# yjbD (Uncharacterized protein YjbD) in Escherichia coli

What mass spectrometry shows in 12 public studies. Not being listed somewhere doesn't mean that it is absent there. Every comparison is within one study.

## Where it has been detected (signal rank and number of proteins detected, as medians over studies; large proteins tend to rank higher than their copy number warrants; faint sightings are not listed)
  biofilm: rank 680 of 2400 (1 study)
  cultured cells: rank 1300 of 2200 (9 studies, middle half 1200 to 1400)

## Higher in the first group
  fur deletion vs wild type, aerobic growth, in Escherichia coli K-12 MG1655 cells grown in MOPS glucose minimal medium: 1.5x (n=3)

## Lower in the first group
  90 min outgrowth vs stationary phase (0 min), in Escherichia coli K-12 cells growing in LB: 3.5x (n=2)
  nitroxoline-resistant mutant M7 vs wild type, in Escherichia coli ATCC 25922 grown to early stationary phase in Mueller-Hinton broth: 2.2x (n=4)